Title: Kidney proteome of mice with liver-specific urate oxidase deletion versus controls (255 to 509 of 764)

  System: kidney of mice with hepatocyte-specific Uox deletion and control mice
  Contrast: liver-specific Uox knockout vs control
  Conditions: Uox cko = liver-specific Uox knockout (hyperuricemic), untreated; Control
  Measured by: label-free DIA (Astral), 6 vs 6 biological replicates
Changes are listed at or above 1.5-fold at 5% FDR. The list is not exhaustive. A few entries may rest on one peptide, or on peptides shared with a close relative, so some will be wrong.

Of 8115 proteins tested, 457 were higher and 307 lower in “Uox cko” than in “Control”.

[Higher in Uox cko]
gene	name	fold	consistent replicates
Plekho2	Pleckstrin homology domain-containing family O member 2	2.4x	6/6
Myl1	Myosin light chain 1/3, skeletal muscle isoform	2.4x	6/6
Alox5ap	Arachidonate 5-lipoxygenase-activating protein	2.4x	6/6
H2-D1	H-2 class I histocompatibility antigen, D-B alpha chain	2.4x	6/6
Serpinf1	Pigment epithelium-derived factor	2.4x	6/6
Vcam1	Vascular cell adhesion protein 1	2.4x	6/6
Cyrib	CYFIP-related Rac1 interactor B	2.4x	6/6
Sh3kbp1	SH3 domain-containing kinase-binding protein 1	2.4x	6/6
Rcn1	Reticulocalbin-1	2.3x	6/6
Rgs10	Regulator of G-protein signaling 10	2.3x	6/6
Marcks	Myristoylated alanine-rich C-kinase substrate	2.3x	6/6
Mrc2	C-type mannose receptor 2	2.3x	6/6
Ly6e	Lymphocyte antigen 6E	2.3x	6/6
Stmn2	Stathmin-2	2.3x	6/6
Vim	Vimentin	2.3x	6/6
Mb	Myoglobin	2.3x	6/6
Psmg3	Proteasome assembly chaperone 3	2.3x	6/6
Aebp1	Adipocyte enhancer-binding protein 1	2.3x	6/6
H2-DMb1	Class II histocompatibility antigen, M beta 1 chain	2.3x	6/6
Psmb8	Proteasome subunit beta type-8	2.3x	6/6
Fermt3	Fermitin family homolog 3	2.3x	6/6
Ckap4	Cytoskeleton-associated protein 4	2.3x	6/6
P2rx7	P2X purinoceptor 7	2.3x	6/6
Mpeg1	Macrophage-expressed gene 1 protein	2.3x	6/6
Osmr	Oncostatin-M-specific receptor subunit beta	2.3x	6/6
Efemp1	EGF-containing fibulin-like extracellular matrix protein 1	2.2x	6/6
Ifi204	Interferon-activable protein 204	2.2x	6/6
Cdh11	Cadherin-11	2.2x	6/6
Stab1	Stabilin-1	2.2x	6/6
Tapbp	Tapasin	2.2x	6/6
Lum	Lumican	2.2x	6/6
Siglec1	Sialoadhesin	2.2x	6/6
Samhd1	Deoxynucleoside triphosphate triphosphohydrolase SAMHD1	2.2x	6/6
Efhd2	EF hand domain containing 2	2.2x	6/6
Dpt	Dermatopontin	2.2x	6/6
Ces1f	Carboxylesterase 1F	2.2x	6/6
Mxra7	Matrix-remodeling-associated protein 7	2.2x	6/6
H1-1	Histone H1.1	2.2x	6/6
Pcolce	Procollagen C-endopeptidase enhancer 1	2.2x	6/6
Colec12	Collectin-12	2.2x	6/6
Lpcat2	Lysophosphatidylcholine acyltransferase 2	2.2x	6/6
Olfml3	Olfactomedin-like protein 3	2.2x	6/6
Il16	Pro-interleukin-16	2.2x	6/6
Timp2	Metalloproteinase inhibitor 2	2.2x	5/5
Ifngr1	Interferon gamma receptor 1	2.2x	3/3
Ripk3	Receptor-interacting serine/threonine-protein kinase 3	2.2x	6/6
Cbr2	Carbonyl reductase [NADPH] 2	2.2x	6/6
Parp3	Protein mono-ADP-ribosyltransferase PARP3	2.2x	6/6
Tmem123	Porimin	2.2x	6/6
Cd180	CD180 antigen	2.2x	6/6
Plek	Pleckstrin	2.2x	6/6
Arrb2	Beta-arrestin-2	2.2x	5/6
Myof	Myoferlin	2.2x	6/6
Psmb10	Proteasome subunit beta type-10	2.2x	6/6
Ikbip	Inhibitor of nuclear factor kappa-B kinase-interacting protein	2.2x	6/6
Gsdmd	Gasdermin-D	2.2x	6/6
Stat1	Signal transducer and activator of transcription 1	2.1x	6/6
Serpinh1	Serpin H1	2.1x	6/6
Mcm5	DNA replication licensing factor MCM5	2.1x	6/6
Gm12250	Interferon-gamma-inducible GTPase 10	2.1x	6/6
Fbln7	Fibulin-7	2.1x	6/6
Arap1	Arf-GAP with Rho-GAP domain, ANK repeat and PH domain-containing protein 1	2.1x	6/6
Muc1	Mucin-1	2.1x	6/6
Emp3	Epithelial membrane protein 3	2.1x	6/6
Spp1	Osteopontin	2.1x	6/6
Lgals3	Galectin-3	2.1x	6/6
Casp7	Caspase-7	2.1x	6/6
Ifi211	Interferon-activable protein 211	2.1x	6/6
Septin5	Septin-5	2.1x	5/5
Rbp1	Retinol-binding protein 1	2.1x	6/6
C1qa	Complement C1q subcomponent subunit A	2.1x	6/6
Gpx7	Glutathione peroxidase 7	2.1x	6/6
Nfkb2	Nuclear factor NF-kappa-B p100 subunit	2.1x	6/6
Abi3	ABI gene family member 3	2.1x	6/6
Htra1	Serine protease HTRA1	2.1x	6/6
Mcm3	DNA replication licensing factor MCM3	2.1x	6/6
Brca2	Breast cancer type 2 susceptibility protein homolog	2.1x	6/6
Pla2g4a	Cytosolic phospholipase A2	2.1x	6/6
Col5a1	Collagen alpha-1(V) chain	2.1x	6/6
Mzb1	Marginal zone B- and B1-cell-specific protein	2x	6/6
Pdlim4	PDZ and LIM domain protein 4	2x	6/6
Ca13	Carbonic anhydrase 13	2x	6/6
Igkv4-91	Immunoglobulin kappa chain variable 4-91	2x	5/6
Gmfg	Glia maturation factor gamma	2x	6/6
Tgtp2	T-cell-specific guanine nucleotide triphosphate-binding protein 2	2x	6/6
Gas1	Growth arrest-specific protein 1	2x	6/6
Ptgds	Prostaglandin-H2 D-isomerase	2x	6/6
Ctss	Cathepsin S	2x	6/6
Gvin1	Interferon-induced very large GTPase 1	2x	6/6
Twf2	Twinfilin-2	2x	6/6
F13a1	Coagulation factor XIII A chain	2x	6/6
Hspb8	Heat shock protein beta-8	2x	6/6
Pyhin1	Pyrin and HIN domain-containing protein 1	2x	6/6
Jchain	Immunoglobulin J chain	2x	5/6
Elmo1	Engulfment and cell motility protein 1	2x	6/6
Lgals1	Galectin-1	2x	6/6
Nat8f2	N-acetyltransferase family 8 member 2	2x	6/6
Krt7	Keratin, type II cytoskeletal 7	2x	6/6
Fen1	Flap endonuclease 1	2x	6/6
Mndal	Myeloid cell nuclear differentiation antigen-like protein	2x	6/6
Des	Desmin	1.9x	6/6
Ncam1	Neural cell adhesion molecule 1	1.9x	6/6
S100a11	Protein S100-A11	1.9x	6/6
Ahnak	AHNAK nucleoprotein (desmoyokin)	1.9x	6/6
Psmb9	Proteasome subunit beta type-9	1.9x	6/6
Inpp5d	Phosphatidylinositol 3,4,5-trisphosphate 5-phosphatase 1	1.9x	6/6
Gpsm3	G-protein-signaling modulator 3	1.9x	6/6
Gng2	Guanine nucleotide-binding protein G(I)/G(S)/G(O) subunit gamma-2	1.9x	6/6
Hexa	Beta-hexosaminidase subunit alpha	1.9x	6/6
Itgam	Integrin alpha-M	1.9x	6/6
Ambp	Protein AMBP	1.9x	6/6
Hspb1	Heat shock protein beta-1	1.9x	6/6
Slc25a24	Mitochondrial adenyl nucleotide antiporter SLC25A24	1.9x	6/6
Ptk7	Inactive tyrosine-protein kinase 7	1.9x	6/6
Gbp9	Guanylate-binding protein 9	1.9x	6/6
Apoe	Apolipoprotein E	1.9x	6/6
Ncbp3	Nuclear cap-binding protein subunit 3	1.9x	6/6
Cyba	Cytochrome b-245 light chain	1.9x	6/6
Ifi47	Immunity related GTPase family D	1.9x	6/6
Arhgdib	Rho GDP-dissociation inhibitor 2	1.9x	6/6
Krt18	Keratin, type I cytoskeletal 18	1.9x	6/6
Lrp1	Prolow-density lipoprotein receptor-related protein 1	1.9x	6/6
Col15a1	Collagen alpha-1(XV) chain	1.9x	6/6
Ppm1l	Protein phosphatase 1L	1.8x	5/5
Ces3a	Carboxylesterase 3A	1.8x	6/6
Calu	Calumenin	1.8x	6/6
H2-K1	H-2 class I histocompatibility antigen, K-B alpha chain	1.8x	6/6
Trp53i11	Tumor protein p53-inducible protein 11	1.8x	6/6

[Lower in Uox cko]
gene	name	fold	consistent replicates
Abcc3	ATP-binding cassette sub-family C member 3	1.8x	6/6
Pxmp2	Peroxisomal membrane protein 2	1.8x	6/6
Khk	Ketohexokinase	1.8x	6/6
Susd2	Sushi domain-containing protein 2	1.8x	6/6
Tmigd1	Transmembrane and immunoglobulin domain-containing protein 1	1.8x	6/6
Smc5	Structural maintenance of chromosomes protein 5	1.8x	5/6
Chchd7	Coiled-coil-helix-coiled-coil-helix domain-containing protein 7	1.8x	6/6
Papss2	Bifunctional 3'-phosphoadenosine 5'-phosphosulfate synthase 2	1.8x	6/6
Lrp2	Low-density lipoprotein receptor-related protein 2	1.8x	6/6
Acsl1	Long-chain-fatty-acid--CoA ligase 1	1.8x	6/6
Ppp1r1a	Protein phosphatase 1 regulatory subunit 1A	1.8x	6/6
Mpv17l	Mpv17-like protein	1.7x	6/6
Pgam2	Phosphoglycerate mutase 2	1.7x	6/6
Sfxn2	Sideroflexin-2	1.7x	6/6
Gcat	2-amino-3-ketobutyrate coenzyme A ligase, mitochondrial	1.7x	6/6
Slc6a20b	Sodium- and chloride-dependent transporter XTRP3B	1.7x	6/6
Ei24	Etoposide-induced protein 2.4	1.7x	6/6
Mep1b	Meprin A subunit beta	1.7x	6/6
Gk	Glycerol kinase	1.7x	6/6
Cubn	Cubilin	1.7x	6/6
Pah	Phenylalanine-4-hydroxylase	1.7x	6/6
Galnt11	Polypeptide N-acetylgalactosaminyltransferase 11	1.7x	6/6
Slc5a3	Sodium/myo-inositol cotransporter	1.7x	6/6
Cyp4a10	Cytochrome P450 4A10	1.7x	6/6
Slco1a6	Solute carrier organic anion transporter family member 1A6	1.7x	5/6
Cyp2c23	Cytochrome P450 2C44	1.7x	6/6
Dnah5	Dynein axonemal heavy chain 5	1.7x	6/6
Ybx2	Y-box-binding protein 2	1.7x	6/6
Slc6a6	Sodium- and chloride-dependent taurine transporter	1.7x	6/6
Ehhadh	Peroxisomal bifunctional enzyme	1.7x	6/6
Aspdh	Aspartate dehydrogenase domain-containing protein	1.7x	6/6
Slc5a6	Sodium-dependent multivitamin transporter	1.7x	5/6
Fmo4	Dimethylaniline monooxygenase [N-oxide-forming] 4	1.7x	6/6
Aldh7a1	Alpha-aminoadipic semialdehyde dehydrogenase	1.7x	6/6
Dmgdh	Dimethylglycine dehydrogenase, mitochondrial	1.7x	6/6
Ogdhl	oxoglutarate dehydrogenase (succinyl-transferring)	1.7x	6/6
Atp1a4	Sodium/potassium-transporting ATPase subunit alpha-4	1.7x	6/6
Slc34a3	Sodium-dependent phosphate transport protein 2C	1.7x	5/5
Fah	Fumarylacetoacetase	1.7x	6/6
Auh	Methylglutaconyl-CoA hydratase, mitochondrial	1.7x	6/6
Mccc1	Methylcrotonoyl-CoA carboxylase subunit alpha, mitochondrial	1.7x	6/6
Eci3	Enoyl-CoA delta isomerase 3, peroxisomal	1.7x	6/6
Dcxr	L-xylulose reductase	1.7x	6/6
Kcnj10	ATP-sensitive inward rectifier potassium channel 10	1.7x	6/6
Pck1	Phosphoenolpyruvate carboxykinase, cytosolic [GTP]	1.7x	6/6
Hibadh	3-hydroxyisobutyrate dehydrogenase, mitochondrial	1.7x	6/6
Coq8a	Atypical kinase COQ8A, mitochondrial	1.7x	6/6
Decr2	Peroxisomal 2,4-dienoyl-CoA reductase [(3E)-enoyl-CoA-producing]	1.7x	6/6
Cep68	Centrosomal protein of 68 kDa	1.7x	5/6
Isoc2b	Isochorismatase domain-containing protein 2B	1.7x	6/6
Mgam	Maltase-glucoamylase	1.7x	6/6
Fggy	FGGY carbohydrate kinase domain-containing protein	1.7x	6/6
Coq9	Ubiquinone biosynthesis protein COQ9, mitochondrial	1.7x	6/6
Cdhr2	Cadherin-related family member 2	1.7x	6/6
Akr1c19	Aldo-keto reductase family 1, member C19	1.7x	6/6
Zfp850	Zinc finger protein 850	1.7x	6/6
Ca15	Carbonic anhydrase 15	1.7x	6/6
Slc3a2	Amino acid transporter heavy chain SLC3A2	1.7x	6/6
Aqp3	Aquaporin-3	1.6x	5/6
Mcc	Mutated in colorectal cancers	1.6x	5/5
Sult1d1	Sulfotransferase 1 family member D1	1.6x	6/6
Atp6v1c2	V-type proton ATPase subunit C 2	1.6x	6/6
Rhbg	Ammonium transporter Rh type B	1.6x	6/6
Acadm	Medium-chain specific acyl-CoA dehydrogenase, mitochondrial	1.6x	6/6
Pms1	PMS1 homolog 1, mismatch repair system component	1.6x	6/6
Slc2a5	Solute carrier family 2, facilitated glucose transporter member 5	1.6x	6/6
Mthfd1	C-1-tetrahydrofolate synthase, cytoplasmic	1.6x	6/6
Acsl6	Long-chain-fatty-acid--CoA ligase 6	1.6x	5/6
Atp6v1g3	V-type proton ATPase subunit G 3	1.6x	6/6
Hgd	Homogentisate 1,2-dioxygenase	1.6x	6/6
Glul	Glutamine synthetase	1.6x	6/6
Bcat2	Branched-chain-amino-acid aminotransferase, mitochondrial	1.6x	6/6
Brip1os	4632419I22Rik protein	1.6x	6/6
Thsd1	Thrombospondin type-1 domain-containing protein 1	1.6x	6/6
Ca5b	Carbonic anhydrase 5B, mitochondrial	1.6x	6/6
Atp6v1b1	V-type proton ATPase subunit B, kidney isoform	1.6x	6/6
Aldh6a1	Methylmalonate-semialdehyde/malonate-semialdehyde dehydrogenase [acylating], mitochondrial	1.6x	6/6
Suclg1	Succinate--CoA ligase [ADP/GDP-forming] subunit alpha, mitochondrial	1.6x	6/6
Acot4	Peroxisomal succinyl-coenzyme A thioesterase	1.6x	6/6
Dnajc6	Auxilin	1.6x	6/6
Slc26a4	Pendrin	1.6x	6/6
Acot8	Acyl-coenzyme A thioesterase 8	1.6x	6/6
Mindy2	Ubiquitin carboxyl-terminal hydrolase MINDY-2	1.6x	6/6
Rida	2-iminobutanoate/2-iminopropanoate deaminase	1.6x	6/6
Sord	Sorbitol dehydrogenase	1.6x	6/6
Epb41l3	Band 4.1-like protein 3	1.6x	6/6
Mblac2	Acyl-coenzyme A thioesterase MBLAC2	1.6x	6/6
Cox7b	Cytochrome c oxidase subunit 7B, mitochondrial	1.6x	6/6
Cadm4	Cell adhesion molecule 4	1.6x	6/6
Acot13	Acyl-coenzyme A thioesterase 13	1.6x	6/6
Pbld1	Phenazine biosynthesis-like domain-containing protein 1	1.6x	6/6
Amdhd1	Probable imidazolonepropionase	1.6x	6/6
Cryzl2	Quinone oxidoreductase-like protein 2	1.6x	6/6
Cox7a1	Cytochrome c oxidase subunit 7A1, mitochondrial	1.6x	6/6
Shmt1	Serine hydroxymethyltransferase, cytosolic	1.6x	6/6
Smim26	Gene model 561, (NCBI)	1.6x	6/6
Bphl	Serine hydrolase BPHL	1.6x	6/6
Gpm6a	Neuronal membrane glycoprotein M6-a	1.6x	6/6
Ipcef1	Interactor protein for cytohesin exchange factors 1	1.6x	5/6
Xpnpep2	Xaa-Pro aminopeptidase 2	1.6x	6/6
Cldn2	Claudin-2	1.6x	6/6
Aqp1	Aquaporin-1	1.6x	6/6
Gnmt	Glycine N-methyltransferase	1.6x	5/6
Aldh8a1	2-aminomuconic semialdehyde dehydrogenase	1.6x	6/6
Retsat	All-trans-retinol 13,14-reductase	1.6x	6/6
Thap4	Peroxynitrite isomerase THAP4	1.6x	6/6
Xpnpep1	Xaa-Pro aminopeptidase 1	1.6x	6/6
Phyhip	Phytanoyl-CoA hydroxylase-interacting protein	1.6x	6/6
Ndufaf3	NADH dehydrogenase [ubiquinone] 1 alpha subcomplex assembly factor 3	1.6x	6/6
Slc7a9	b(0,+)-type amino acid transporter 1	1.6x	6/6
Atp6v1h	V-type proton ATPase subunit H	1.6x	6/6
Thnsl2	Threonine synthase-like 2	1.6x	6/6
Mmut	Methylmalonyl-CoA mutase, mitochondrial	1.6x	6/6
Acad12	Acyl-Coenzyme A dehydrogenase family, member 12	1.6x	6/6
Atp6v1g1	V-type proton ATPase subunit G 1	1.6x	6/6
Gsta3	Glutathione S-transferase A3	1.6x	6/6
Slc22a1	Solute carrier family 22 member 1	1.6x	6/6
Fhit	Bis(5'-adenosyl)-triphosphatase	1.6x	6/6
Fundc1	FUN14 domain-containing protein 1	1.6x	6/6
Ttpa	Alpha-tocopherol transfer protein	1.6x	5/6
Atp1b1	Sodium/potassium-transporting ATPase subunit beta-1	1.6x	6/6
Slc5a12	Sodium-coupled monocarboxylate transporter 2	1.6x	6/6
Snx8	Sorting nexin-8	1.6x	6/6
Cdh2	Cadherin-2	1.6x	6/6
Epg5	Ectopic P granules protein 5 homolog	1.6x	5/6
Cds1	Phosphatidate cytidylyltransferase 1	1.6x	6/6
Hsd17b10	3-hydroxyacyl-CoA dehydrogenase type-2	1.6x	6/6